Nde1 (Nuclear distribution protein nudE homolog 1), Mus musculus [Q9CZA6]

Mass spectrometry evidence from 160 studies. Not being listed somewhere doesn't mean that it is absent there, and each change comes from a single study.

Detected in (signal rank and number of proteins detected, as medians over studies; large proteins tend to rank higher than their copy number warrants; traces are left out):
  E0771 cells — no. 1800 of 6000 (1 study)
  Th17 cells — no. 2100 of 6000 (1 study)
  peripheral nerve — no. 1500 of 2900 (1 study)
  B16-F10 cells — no. 2600 of 7400 (1 study)
  sciatic nerve — no. 2000 of 4500 (5 studies, 1600 to 4000)
  somites — no. 2700 of 7500 (1 study)
  bEnd.3 cells — no. 2300 of 5300 (2 studies, 2200 to 2300)
  posterior presomitic mesoderm — no. 2700 of 7400 (1 study)
  brain endothelial cells — no. 1800 of 3100 (1 study)
  forebrain — no. 2900 of 7600 (1 study)
  colon — no. 3200 of 8700 (2 studies, 3000 to 3400)
  anterior presomitic mesoderm — no. 3000 of 7500 (1 study)
  Th2 cells — no. 3000 of 7200 (2 studies, 2500 to 3500)
  right ventricle — no. 2600 of 5100 (1 study)
  neuroblastoma tumor — no. 3300 of 8200 (2 studies, 3100 to 3400)
  naive CD4+ T cells — no. 2000 of 3100 (1 study)
  head — no. 2800 of 5800 (1 study)
  spinal cord stem cell cultures — no. 3200 of 7700 (1 study)
  astrocytes — no. 3100 of 6800 (2 studies, 2900 to 3200)
  γδT17 cells — no. 3000 of 6100 (1 study)
  lung adenocarcinoma cells — no. 2900 of 5500 (1 study)
  embryonic stem cells — no. 3100 of 6100 (13 studies, middle half 2900 to 3300)
  liver — no. 3200 of 6500 (10 studies, middle half 2700 to 4200)
  Hepa 1-6 cells — no. 3100 of 6100 (2 studies, 2300 to 4000)
  glomerulus — no. 3200 of 6300 (3 studies, 1300 to 3800)
  soleus muscle — no. 2800 of 5000 (2 studies, 2600 to 3100)
  skeletal muscle — no. 3100 of 5600 (4 studies, 2400 to 3600)
  brain — no. 3700 of 7800 (7 studies, 3000 to 4300)
  right atrium — no. 3100 of 5500 (2 studies, 2700 to 3400)
  spleen — no. 3800 of 8100 (4 studies, 3200 to 5500)
  GT1-7 cells — no. 2600 of 3700 (1 study)
  mast cells — no. 3400 of 6600 (1 study)
  lung — no. 3800 of 8200 (6 studies, 640 to 4700)
  NIH-3T3 cells — no. 3400 of 6200 (4 studies, 1900 to 4500)
  pancreas — no. 3700 of 7400 (2 studies, 3000 to 4400)
  glomeruli — no. 4200 of 9700 (1 study)
  left atrium — no. 3100 of 5300 (2 studies, 2900 to 3300)
  bone marrow-derived macrophages — no. 3600 of 7100 (2 studies, 3500 to 3800)
  MutuDC cells — no. 3500 of 6400 (1 study)
  ML-1 cells — no. 3700 of 7100 (1 study)
  hippocampus — no. 3200 of 5500 (3 studies, 1300 to 4300)
  embryo — no. 3300 of 5700 (1 study)
  pluripotent stem cells — no. 3700 of 7000 (1 study)
  left ventricle — no. 3200 of 4900 (3 studies, 2700 to 3700)
  microglia — no. 3600 of 6300 (3 studies, 2900 to 5600)
  CD4+ T cells — no. 3700 of 6600 (4 studies, 2600 to 4300)
  hippocampal neurons — no. 4100 of 8000 (1 study)
  CGR8 cells — no. 3600 of 6000 (1 study)
  striatum — no. 4200 of 8300 (2 studies, 2600 to 5800)
  CD8+ T cells — no. 4000 of 7400 (6 studies, 3400 to 4600)
  lymph node T cells — no. 3900 of 7000 (1 study)
  embryonic fibroblasts — no. 3900 of 6800 (11 studies, middle half 3200 to 4300)
  pancreatic cancer cells — no. 4000 of 7100 (1 study)
  heart — no. 3400 of 4900 (10 studies, middle half 2100 to 3800)
  podocytes — no. 4300 of 7400 (1 study)
  fibroblasts — no. 4000 of 6400 (2 studies, 2900 to 5100)
  hepatoma cells — no. 4600 of 8600 (1 study)
  gastruloids — no. 3700 of 5500 (1 study)
  muscle stem cells — no. 4200 of 6900 (1 study)
  cytotoxic T cells — no. 4100 of 6700 (4 studies, 3700 to 4400)
  kidney — no. 4200 of 6800 (1 study)
  embryo head — no. 4400 of 7400 (1 study)
  diaphragm — no. 4000 of 6100 (1 study)
  blood progenitor cells — no. 4800 of 8300 (1 study)
  cerebral cortex — no. 4800 of 7900 (2 studies, 4300 to 5400)
  T cells — no. 4900 of 7400 (1 study)
  thalamus — no. 5300 of 8800 (1 study)
  ovary — no. 5100 of 7900 (1 study)
  cultured microglia — no. 4900 of 7000 (1 study)
  retina — no. 5200 of 7700 (1 study)
  kidney glomerulus — no. 5600 of 8800 (1 study)
  spinal cord macrophages — no. 5600 of 8400 (1 study)
  activated B cells — no. 5400 of 7800 (2 studies, 4900 to 5900)
  MIN6 cells — no. 5700 of 8300 (1 study)

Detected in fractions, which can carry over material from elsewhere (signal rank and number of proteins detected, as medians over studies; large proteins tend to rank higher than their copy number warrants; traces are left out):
  RAW264.7 cells, phagosomes — no. 610 of 2800 (1 study)
  brain and spinal cord, myelin — no. 1200 of 4400 (1 study)
  brain endothelial cells, extracellular vesicles — no. 1500 of 4900 (1 study)

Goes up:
  activated vs naive — primary B cells from mouse lymph nodes — 1.9× (n=3)
  LPS and IL-4 (24 h) vs naive — CD19+ B cells sorted from lymph nodes of adult C57BL/6 mice — 1.6× (n=3)
  anti-IgM (40 h) vs naive — B cells purified from lymph nodes of adult C57BL/6 mice — 2.3× (n=3)
  anti-IgM + anti-CD40 (40 h) vs naive — B cells purified from lymph nodes of adult C57BL/6 mice — 2.2× (n=3)
  anti-IgM + anti-CD40 + IL-4 (40 h) vs naive — B cells purified from lymph nodes of adult C57BL/6 mice — 1.8× (n=3)
  T-cadherin siRNA vs control siRNA — C2C12 mouse myotubes — 1.6× (n=4)
  Acly shRNA knockdown vs control — mouse C3H10T1/2 cells — 1.6× (n=3)
  G2 and M phase vs late G1 phase — activated OT-1 CD8 T cells expanded in culture from mouse lymph nodes, fixed and sorted by cell cycle phase — 1.8× (n=3)
  CD3/CD28 stimulation for 48 h vs not stimulated, Foxk1 knockout — CD8+ T cells from wild-type mice — 2.2× (n=4)
  Kras G12D induction (doxycycline 24 h) vs uninduced — organic phase (non-RNA-bound) protein fraction (OOPS) of mouse iKras pancreatic ductal adenocarcinoma cells — 1.7× (n=8)
  wild-type Citrobacter rodentium infection vs uninfected — intestinal epithelial cells isolated from the colon of mice — 1.7× (n=2)
  young plasma sEV injection vs PBS injection — kidney of 21-month-old male C57BL/6J mice — 1.4× (n=4)
  tirapazamine-resistant subline (kept in 5 µM tirapazamine) vs parental line — mouse MH22a hepatoma cells — 1.5× (n=3)
  Psmb7 knockout vs ROSA control knockout, both stimulated with LPS — RAW264.7-Dox-Cas9 mouse macrophage cells with Cas9 induced by doxycycline — 2.1× (n=3)

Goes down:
  Myc knockout vs control — splenic follicular B cells from mice, sorted and activated in culture with anti-IgM and IL-4 for 24 h — 1.6× (n=3)
  MYCi361 vs untreated, both activated — primary B cells from mouse lymph nodes — 1.6× (n=3)
  TLR9 ligand added vs none, in wild-type B cells stimulated with anti-IgM and anti-CD40 — splenic CD23+ B cells from mice, purified and stimulated in vitro — 1.6× (n=4)
  TLR9 ligand added vs none, in Rock1 knockout B cells stimulated with anti-IgM and anti-CD40 — splenic CD23+ B cells from mice, purified and stimulated in vitro — 1.7× (n=4)
  cycloheximide vs none, during 4.5 h anti-CD3 restimulation, Usp30 knockout — in vitro activated cytotoxic T lymphocytes from mouse, maintained in IL-2 — 1.5× (n=4)
  Slc33a1 knockout with empty vector vs Slc33a1 cDNA add-back — Slc33a1 knockout KPK mouse lung cancer cells — 1.5× (n=3)
  osmotic stress (sucrose 450 mosm/L, 24 h) vs control medium, both Bpgm knockdown — mouse embryonic fibroblast (MEF) cells — 3× (n=5)
  CpG vs mock — MutuDC dendritic cell line from mouse — 2× (n=3)
  IFN-γ activation vs resting — phagosomes isolated from RAW264.7 mouse macrophages — 2× (n=3)
  LPS vs untreated, in ROSA control knockout cells — RAW264.7-Dox-Cas9 mouse macrophage cells with Cas9 induced by doxycycline — 1.8× (n=3)
  early diplotene vs late pachytene spermatocytes — sorted male germ cells from mouse testis — 2.1× (n=3)
  4 weeks vs 1 week of age — spleen of C57BL/6J mice — 1.5× (n=10)
  fluvastatin pre-treatment vs none, both LPS + IL-4 in cholesterol-free medium — splenic B cells from adult C57BL/6J mice — 1.8× (n=4)

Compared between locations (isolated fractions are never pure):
  lung vs liver, ZT10 — Mus musculus nuclear extract — 3.1× higher (n=3)

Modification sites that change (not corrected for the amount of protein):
  S282 phosphorylation (Q9CZA6): TNF vs untreated, both insulin-stimulated — mouse 3T3-L1 adipocytes differentiated in culture — 4.8× higher (n=4)
  S282 phosphorylation (Q9CZA6): TNF vs untreated, both unstimulated — mouse 3T3-L1 adipocytes differentiated in culture — 4.8× higher (n=4)
  S282 phosphorylation (Q9CZA6): day 3 vs day 1 after plating, wild-type Erk1 — mouse NIH3T3 cell clones stably expressing human Erk1 — 4.2× lower (n=3)
  S282 phosphorylation (Q9CZA6): day 3 vs day 1 after plating, Erk1 R84H — mouse NIH3T3 cell clones stably expressing human Erk1 — 5.3× lower (n=3)
  S282 phosphorylation (Q9CZA6): day 3 vs day 1 after plating, Erk1 R84S — mouse NIH3T3 cell clones stably expressing human Erk1 — 3.3× lower (n=3)
  S326 phosphorylation (Q9CZA6): 4OHT induction of cRAF-ErT2 (2 h) vs non-induced, both with DMSO — Erk1-knockout, Erk2-null mouse embryonic stem cells expressing analogue-sensitive Erk2 Q103A and inducible cRAF-ErT2 — 1.7× higher (n=3)